## At5g58030 – Trafficking protein particle complex subunit, Arabidopsis thaliana

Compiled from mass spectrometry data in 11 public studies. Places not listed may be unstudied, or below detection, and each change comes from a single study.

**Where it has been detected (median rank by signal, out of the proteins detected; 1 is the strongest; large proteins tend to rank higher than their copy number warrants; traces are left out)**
- leaf: #1700 of 3400 (2 studies, 1600 to 1700)
- cell suspension culture: #2200 of 4800 (1 study)
- whole plant: #2700 of 4900 (3 studies, 2100 to 2900)
- seedling: #3100 of 6200 (2 studies)
- root: #3500 of 7300 (2 studies, 3300 to 3600)

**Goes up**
- leaves of 28-day-old Arabidopsis thaliana plants | pNHP1 line vs wild type | 1.6-fold (n=3)
- leaves of 28-day-old Arabidopsis thaliana plants | pNHP2 line vs wild type | 1.9-fold (n=3)